# Rattus norvegicus Dnajb5 – DnaJ heat shock protein family (Hsp40) member B5 [A0A0G2K9H9]

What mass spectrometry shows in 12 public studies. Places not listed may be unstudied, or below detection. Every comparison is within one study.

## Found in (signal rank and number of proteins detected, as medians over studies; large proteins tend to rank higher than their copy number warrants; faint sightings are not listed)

heart | no. 2600 of 6500 (2 studies, 2500 to 2700)
cardiomyocytes | no. 2500 of 4800 (2 studies, 2200 to 2700)
frontal cortex | no. 3100 of 6700 (1 study)
hippocampus | no. 3500 of 8000 (3 studies, 2200 to 3600)
left ventricle | no. 3500 of 5400 (1 study)
right ventricle | no. 3700 of 5300 (1 study)
right atrium | no. 3900 of 5700 (1 study)
left atrium | no. 3800 of 5600 (1 study)
INS-1E cells | no. 6100 of 10000 (1 study)

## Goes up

1 day of differentiation vs undifferentiated myoblasts — membrane-enriched fraction of rat L6 myoblast cell line differentiated into myotubes — 1.4× (n=3)
3 days of differentiation vs undifferentiated myoblasts — membrane-enriched fraction of rat L6 myoblast cell line differentiated into myotubes — 1.7× (n=3)
7-day myotubes vs undifferentiated myoblasts — membrane-enriched fraction of rat L6 myoblast cell line differentiated into myotubes — 3.1× (n=3)
Tbx18 transduction vs GFP transduction — neonatal rat ventricular myocytes in culture — 1.4× (n=5)

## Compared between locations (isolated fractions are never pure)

cytoplasm vs total lysate — Rattus norvegicus INS-1E cells — 1.9× higher (n=3)